# SYT2 Synaptotagmin in Macaca mulatta

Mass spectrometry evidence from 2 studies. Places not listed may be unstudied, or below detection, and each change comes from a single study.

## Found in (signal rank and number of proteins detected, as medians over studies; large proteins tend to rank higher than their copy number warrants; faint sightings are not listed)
  adrenal gland — #150 of 7100 (1 study)
  superior temporal gyrus — #150 of 6000 (1 study)
  primary visual cortex — #340 of 1200 (1 study)
  entorhinal cortex — #400 of 1300 (1 study)
  supramarginal gyrus — #970 of 6200 (1 study)
  hypothalamus — #2000 of 6100 (1 study)
  hippocampus — #2100 of 5800 (1 study)
  frontal pole — #2200 of 6000 (1 study)